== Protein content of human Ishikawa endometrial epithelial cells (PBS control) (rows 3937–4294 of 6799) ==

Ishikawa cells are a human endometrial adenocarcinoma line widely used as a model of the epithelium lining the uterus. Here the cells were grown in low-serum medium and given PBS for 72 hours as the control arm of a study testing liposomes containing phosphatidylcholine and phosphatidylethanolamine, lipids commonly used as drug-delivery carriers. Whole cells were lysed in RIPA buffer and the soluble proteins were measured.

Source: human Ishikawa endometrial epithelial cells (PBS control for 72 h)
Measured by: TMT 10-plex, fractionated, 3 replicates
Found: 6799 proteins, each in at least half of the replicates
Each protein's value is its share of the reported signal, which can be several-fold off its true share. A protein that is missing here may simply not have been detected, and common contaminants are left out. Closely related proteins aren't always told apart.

AFG2B [Q9BVQ7]: 21 ppm; RAPGEF6 [Q8TEU7]: 21 ppm; SAP130 [Q9H0E3]: 20 ppm; RSBN1L [Q6PCB5]: 20 ppm; METTL5 [Q9NRN9]: 20 ppm; IQGAP3 [Q86VI3]: 20 ppm; ZNF318 [Q5VUA4]: 20 ppm; PPP3CB [P16298]: 20 ppm; PCBD1 [P61457]: 20 ppm; ATL1 [Q8WXF7]: 20 ppm; MCL1 [Q07820]: 20 ppm; RABGAP1L [Q5R372]: 20 ppm; PHLDB1 [Q86UU1]: 20 ppm; USP22 [Q9UPT9]: 20 ppm; RAB28 [P51157]: 20 ppm; XPO4 [Q9C0E2]: 20 ppm; CNOT7 [Q9UIV1]: 20 ppm; METTL2B [Q6P1Q9]: 20 ppm.
TRAPPC12 [Q8WVT3]: 20 ppm; TRIP12 [Q14669]: 20 ppm; WASHC2C [Q9Y4E1]: 20 ppm; TIMELESS [Q9UNS1]: 20 ppm; BMI1 [P35226]: 20 ppm; MPI [P34949]: 20 ppm; PEPD [P12955]: 20 ppm; NSMCE2 [Q96MF7]: 20 ppm; PNISR [Q8TF01]: 20 ppm; C11orf68 [Q9H3H3]: 20 ppm; IFT56 [A0AVF1]: 20 ppm; TONSL [Q96HA7]: 20 ppm; PML [P29590]: 20 ppm; GOSR2 [O14653]: 20 ppm; RFX1 [P22670]: 20 ppm; ZFTRAF1 [P0DTL6]: 20 ppm; GALNT6 [Q8NCL4]: 20 ppm; SURF1 [Q15526]: 20 ppm.
C6orf132 [Q5T0Z8]: 20 ppm; UQCC1 [Q9NVA1]: 20 ppm; CT45A10 [P0DMU9]: 20 ppm; NSMCE3 [Q96MG7]: 20 ppm; SNRPD3 [P62318]: 20 ppm; PRPF18 [Q99633]: 20 ppm; SIL1 [Q9H173]: 20 ppm; GPR107 [Q5VW38]: 20 ppm; CASP8 [Q14790]: 20 ppm; FKBP7 [Q9Y680]: 20 ppm; WNK2 [Q9Y3S1]: 20 ppm; INTS7 [Q9NVH2]: 20 ppm; DCAF1 [Q9Y4B6]: 20 ppm; SKIC3 [Q6PGP7]: 20 ppm; NHP2 [Q9NX24]: 20 ppm; TRMT61B [Q9BVS5]: 20 ppm; HNRNPA1L3 [A0A2R8Y4L2]: 20 ppm; GPC4 [O75487]: 20 ppm.
KAT8 [Q9H7Z6]: 20 ppm; NME2P1 [O60361]: 20 ppm; LMAN2L [Q9H0V9]: 20 ppm; TJAP1 [Q5JTD0]: 20 ppm; PTTG1IP [P53801]: 20 ppm; TCEANC2 [Q96MN5]: 20 ppm; ZKSCAN1 [P17029]: 20 ppm; STX16 [O14662]: 20 ppm; CCDC12 [Q8WUD4]: 20 ppm; CAMKK2 [Q96RR4]: 20 ppm; ACTR1B [P42025]: 20 ppm; PRDX4 [Q13162]: 20 ppm; SDC1 [P18827]: 20 ppm; KIF16B [Q96L93]: 20 ppm; PRPF39 [Q86UA1]: 19 ppm; PIGO [Q8TEQ8]: 19 ppm; ITGA5 [P08648]: 19 ppm; TRPM4 [Q8TD43]: 19 ppm.
UNG [P13051]: 19 ppm; CAPG [P40121]: 19 ppm; MRPL42 [Q9Y6G3]: 19 ppm; LIAT1 [Q6ZQX7]: 19 ppm; PASK [Q96RG2]: 19 ppm; CALM1 [P0DP23]: 19 ppm; CBLB [Q13191]: 19 ppm; PEX11B [O96011]: 19 ppm; C2orf76 [Q3KRA6]: 19 ppm; POLRMT [O00411]: 19 ppm; AAGAB [Q6PD74]: 19 ppm; POP4 [O95707]: 19 ppm; NCAPH2 [Q6IBW4]: 19 ppm; C1orf167 [Q5SNV9]: 19 ppm; RIOK1 [Q9BRS2]: 19 ppm; HEXIM2 [Q96MH2]: 19 ppm; MEN1 [O00255]: 19 ppm; DPYSL5 [Q9BPU6]: 19 ppm.
CNOT4 [O95628]: 19 ppm; ATP6V1H [Q9UI12]: 19 ppm; PXN [P49023]: 19 ppm; VEZT [Q9HBM0]: 19 ppm; CDK5RAP2 [Q96SN8]: 19 ppm; ASAP2 [O43150]: 19 ppm; COX20 [Q5RI15]: 19 ppm; CRISPLD1 [Q9H336]: 19 ppm; NFIB [O00712]: 19 ppm; NUDT19 [A8MXV4]: 19 ppm; RAB24 [Q969Q5]: 19 ppm; PYCR3 [Q53H96]: 19 ppm; MRPL46 [Q9H2W6]: 19 ppm; NUDT1 [P36639]: 19 ppm; WDR45B [Q5MNZ6]: 19 ppm; GLCE [O94923]: 19 ppm; MACROD1 [Q9BQ69]: 19 ppm; INTS2 [Q9H0H0]: 19 ppm.
SMN1 [Q16637]: 19 ppm; DPP7 [Q9UHL4]: 19 ppm; NOTCH3 [Q9UM47]: 19 ppm; TRNT1 [Q96Q11]: 19 ppm; PDCD5 [O14737]: 19 ppm; MARK1 [Q9P0L2]: 19 ppm; SP3 [Q02447]: 19 ppm; UTP25 [Q68CQ4]: 19 ppm; ZNF627 [Q7L945]: 19 ppm; CTNNAL1 [Q9UBT7]: 19 ppm; ATE1 [O95260]: 19 ppm; PRKCA [P17252]: 19 ppm; C1orf198 [Q9H425]: 19 ppm; RNF25 [Q96BH1]: 19 ppm; RABL3 [Q5HYI8]: 19 ppm; STK38 [Q15208]: 19 ppm; TMEM245 [Q9H330]: 19 ppm; EYA3 [Q99504]: 19 ppm.
KNOP1 [Q1ED39]: 19 ppm; MRPL34 [Q9BQ48]: 19 ppm; RAVER2 [Q9HCJ3]: 19 ppm; CHD3 [Q12873]: 19 ppm; FADD [Q13158]: 19 ppm; VANGL1 [Q8TAA9]: 19 ppm; SNX4 [O95219]: 19 ppm; SLC9A1 [P19634]: 19 ppm; CDKN1A [P38936]: 19 ppm; NADK [O95544]: 19 ppm; FUCA1 [P04066]: 19 ppm; CRTAP [O75718]: 19 ppm; SOD1 [P00441]: 19 ppm; SLIT2 [O94813]: 19 ppm; GABARAPL1 [Q9H0R8]: 18 ppm; SH3KBP1 [Q96B97]: 18 ppm; ABCD1 [P33897]: 18 ppm; PEX14 [O75381]: 18 ppm.
ECHDC1 [Q9NTX5]: 18 ppm; MAGEA2 [P43356]: 18 ppm; MAPK12 [P53778]: 18 ppm; SFT2D3 [Q587I9]: 18 ppm; DERL1 [Q9BUN8]: 18 ppm; PRKACB [P22694]: 18 ppm; CBR3 [O75828]: 18 ppm; SCO2 [O43819]: 18 ppm; EML3 [Q32P44]: 18 ppm; NDUFAF4 [Q9P032]: 18 ppm; AMPH [P49418]: 18 ppm; CIAO2A [Q9H5X1]: 18 ppm; KIF14 [Q15058]: 18 ppm; SYNJ2BP [P57105]: 18 ppm; RICTOR [Q6R327]: 18 ppm; PIP4K2A [P48426]: 18 ppm; VPS25 [Q9BRG1]: 18 ppm; ECSIT [Q9BQ95]: 18 ppm.
GPATCH8 [Q9UKJ3]: 18 ppm; DIAPH3 [Q9NSV4]: 18 ppm; USF2 [Q15853]: 18 ppm; AKAP13 [Q12802]: 18 ppm; CBL [P22681]: 18 ppm; PHF23 [Q9BUL5]: 18 ppm; ERO1B [Q86YB8]: 18 ppm; ASAP1 [Q9ULH1]: 18 ppm; CLTB [P09497]: 18 ppm; SLC35D1 [Q9NTN3]: 18 ppm; PTMA [P06454]: 18 ppm; RWDD1 [Q9H446]: 18 ppm; RABAC1 [Q9UI14]: 18 ppm; SLC52A2 [Q9HAB3]: 18 ppm; GSTZ1 [O43708]: 18 ppm; SULT1A1 [P50225]: 18 ppm; RRAGA [Q7L523]: 18 ppm; TEAD3 [Q99594]: 18 ppm.
SMG1 [Q96Q15]: 18 ppm; MFN1 [Q8IWA4]: 18 ppm; IP6K1 [Q92551]: 18 ppm; ACYP2 [P14621]: 18 ppm; AKTIP [Q9H8T0]: 18 ppm; AKR1C3 [P42330]: 18 ppm; RBMS1 [P29558]: 18 ppm; S100A6 [P06703]: 18 ppm; SHISA6 [Q6ZSJ9]: 18 ppm; PIBF1 [Q8WXW3]: 18 ppm; PTGR3 [Q8N4Q0]: 18 ppm; AGO3 [Q9H9G7]: 18 ppm; NGDN [Q8NEJ9]: 18 ppm; KIAA1143 [Q96AT1]: 18 ppm; RCOR3 [Q9P2K3]: 18 ppm; MAOB [P27338]: 18 ppm; BCAR1 [P56945]: 18 ppm; HDDC2 [Q7Z4H3]: 18 ppm.
IDUA [P35475]: 18 ppm; MTO1 [Q9Y2Z2]: 18 ppm; WDR6 [Q9NNW5]: 18 ppm; DDX19B [Q9UMR2]: 18 ppm; RPUSD2 [Q8IZ73]: 18 ppm; CLDN4 [O14493]: 18 ppm; FNDC10 [F2Z333]: 18 ppm; MAFG [O15525]: 18 ppm; UGT8 [Q16880]: 18 ppm; CCDC137 [Q6PK04]: 18 ppm; FHL2 [Q14192]: 17 ppm; RYR2 [Q92736]: 17 ppm; MPG [P29372]: 17 ppm; PIGU [Q9H490]: 17 ppm; FNBP4 [Q8N3X1]: 17 ppm; PM20D2 [Q8IYS1]: 17 ppm; PRR36 [Q9H6K5]: 17 ppm; SLC39A14 [Q15043]: 17 ppm.
CAMSAP2 [Q08AD1]: 17 ppm; ELL [P55199]: 17 ppm; KDM4B [O94953]: 17 ppm; CHPF2 [Q9P2E5]: 17 ppm; FOXRED2 [Q8IWF2]: 17 ppm; TNFAIP8 [O95379]: 17 ppm; PALD1 [Q9ULE6]: 17 ppm; APTX [Q7Z2E3]: 17 ppm; TMEM263 [Q8WUH6]: 17 ppm; SLC27A3 [Q5K4L6]: 17 ppm; WDR62 [O43379]: 17 ppm; PREB [Q9HCU5]: 17 ppm; CENPC [Q03188]: 17 ppm; TSPO [P30536]: 17 ppm; BIN3 [Q9NQY0]: 17 ppm; FAM32A [Q9Y421]: 17 ppm; AKAP17A [Q02040]: 17 ppm; PPP1R12C [Q9BZL4]: 17 ppm.
VANGL2 [Q9ULK5]: 17 ppm; LENG8 [Q96PV6]: 17 ppm; EVI5L [Q96CN4]: 17 ppm; ADCY3 [O60266]: 17 ppm; MIER1 [Q8N108]: 17 ppm; REEP1 [Q9H902]: 17 ppm; ITPR2 [Q14571]: 17 ppm; GNAL [P38405]: 17 ppm; ASPSCR1 [Q9BZE9]: 17 ppm; GNA14 [O95837]: 17 ppm; LACTB2 [Q53H82]: 17 ppm; IGFBP3 [P17936]: 17 ppm; MINK1 [Q8N4C8]: 17 ppm; DENND2D [Q9H6A0]: 17 ppm; RBFOX2 [O43251]: 17 ppm; GSK3A [P49840]: 17 ppm; CISD1 [Q9NZ45]: 17 ppm; ARL1 [P40616]: 17 ppm.
URB2 [Q14146]: 17 ppm; RHPN2 [Q8IUC4]: 17 ppm; OTUD4 [Q01804]: 17 ppm; GSTCD [Q8NEC7]: 17 ppm; CDS1 [Q92903]: 17 ppm; MPZL1 [O95297]: 17 ppm; PFDN1 [O60925]: 17 ppm; MATN2 [O00339]: 17 ppm; KMT2B [Q9UMN6]: 17 ppm; PPP1R1B [Q9UD71]: 17 ppm; NF2 [P35240]: 17 ppm; GGPS1 [O95749]: 17 ppm; MYL9 [P24844]: 17 ppm; SYNRG [Q9UMZ2]: 17 ppm; RNF31 [Q96EP0]: 17 ppm; GFPT2 [O94808]: 17 ppm; TCEAL3 [Q969E4]: 17 ppm; DNTTIP1 [Q9H147]: 17 ppm.
ANKZF1 [Q9H8Y5]: 17 ppm; SMARCB1 [Q12824]: 17 ppm; SPG21 [Q9NZD8]: 17 ppm; PHKG2 [P15735]: 17 ppm; ATG2A [Q2TAZ0]: 17 ppm; MSX1 [P28360]: 17 ppm; SPOUT1 [Q5T280]: 17 ppm; MTHFS [P49914]: 17 ppm; RALGAPB [Q86X10]: 17 ppm; ICMT [O60725]: 17 ppm; ITPRID2 [P28290]: 17 ppm; BCAS2 [O75934]: 17 ppm; SPC24 [Q8NBT2]: 17 ppm; PON2 [Q15165]: 17 ppm; MTHFSD [Q2M296]: 17 ppm; CENPE [Q02224]: 17 ppm; SDC4 [P31431]: 17 ppm; RILPL2 [Q969X0]: 17 ppm.
TUT7 [Q5VYS8]: 17 ppm; ETHE1 [O95571]: 17 ppm; ELP2 [Q6IA86]: 17 ppm; MECP2 [P51608]: 17 ppm; SLC15A2 [Q16348]: 17 ppm; DFFB [O76075]: 16 ppm; CSTF2T [Q9H0L4]: 16 ppm; HSPH1 [Q92598]: 16 ppm; MRPL4 [Q9BYD3]: 16 ppm; TSSC4 [Q9Y5U2]: 16 ppm; TMEM11 [P17152]: 16 ppm; MSI2 [Q96DH6]: 16 ppm; CYBC1 [Q9BQA9]: 16 ppm; KNL1 [Q8NG31]: 16 ppm; CDK13 [Q14004]: 16 ppm; CRELD1 [Q96HD1]: 16 ppm; CELSR1 [Q9NYQ6]: 16 ppm; ISCA1 [Q9BUE6]: 16 ppm.
SMAD1 [Q15797]: 16 ppm; EIF2D [P41214]: 16 ppm; ERGIC2 [Q96RQ1]: 16 ppm; MICU2 [Q8IYU8]: 16 ppm; VCX [Q9H320]: 16 ppm; GMEB1 [Q9Y692]: 16 ppm; ZNF592 [Q92610]: 16 ppm; MRPL57 [Q9BQC6]: 16 ppm; TMED1 [Q13445]: 16 ppm; APC [P25054]: 16 ppm; LAGE3 [Q14657]: 16 ppm; ARK2N [Q96B23]: 16 ppm; RAC3 [P60763]: 16 ppm; SLC26A6 [Q9BXS9]: 16 ppm; POLR3E [Q9NVU0]: 16 ppm; TSC1 [Q92574]: 16 ppm; TRAFD1 [O14545]: 16 ppm; SBF2 [Q86WG5]: 16 ppm.
COMMD7 [Q86VX2]: 16 ppm; ARHGEF5 [Q12774]: 16 ppm; GCNT1 [Q02742]: 16 ppm; GREB1 [Q4ZG55]: 16 ppm; RAD51AP1 [Q96B01]: 16 ppm; HECTD4 [Q9Y4D8]: 16 ppm; MFSD10 [Q14728]: 16 ppm; C11orf98 [E9PRG8]: 16 ppm; CCDC59 [Q9P031]: 16 ppm; CENPU [Q71F23]: 16 ppm; USE1 [Q9NZ43]: 16 ppm; JPH1 [Q9HDC5]: 16 ppm; PATZ1 [Q9HBE1]: 16 ppm; FLYWCH2 [Q96CP2]: 16 ppm; OPHN1 [O60890]: 16 ppm; CEP350 [Q5VT06]: 16 ppm; SLC6A6 [P31641]: 16 ppm; ZNF706 [Q9Y5V0]: 16 ppm.
SLC17A5 [Q9NRA2]: 16 ppm; FZD6 [O60353]: 16 ppm; PDK3 [Q15120]: 16 ppm; PAXIP1 [Q6ZW49]: 16 ppm; UBAC2 [Q8NBM4]: 16 ppm; UPP1 [Q16831]: 16 ppm; ASCC2 [Q9H1I8]: 16 ppm; GSTT1 [P30711]: 16 ppm; CUSTOS [Q96C57]: 16 ppm; PEDS1 [A5PLL7]: 16 ppm; TMEM41B [Q5BJD5]: 16 ppm; MTR [Q99707]: 16 ppm; EOGT [Q5NDL2]: 16 ppm; CCDC127 [Q96BQ5]: 16 ppm; INTS4 [Q96HW7]: 16 ppm; STAT5B [P51692]: 16 ppm.